**4-(beta-Acetylaminoethyl)imidazole**

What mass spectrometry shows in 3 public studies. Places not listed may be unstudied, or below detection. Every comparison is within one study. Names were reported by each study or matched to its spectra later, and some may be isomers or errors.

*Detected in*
  latex (Hevea brasiliensis) — 1 study
  small intestine contents (Mus musculus) — 1 study
  blood plasma (Mus musculus) — 1 study